# ZNF584, Zinc finger protein 584 in Homo sapiens [Q8IVC4]

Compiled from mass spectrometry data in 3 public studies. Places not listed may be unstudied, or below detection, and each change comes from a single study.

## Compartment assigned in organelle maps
high-density nucleosol, including ribosome — HCC827 cells, U251 cells

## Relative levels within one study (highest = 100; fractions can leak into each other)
LCC2 cells 100, HCC1937 cells 92, SK-BR-3 cells 77, HCC70 cells 76, down to HCC1569 cells 48

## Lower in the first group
human NCI-H660 cells; compound T (48 h) vs DMSO: 1.7× (n=3)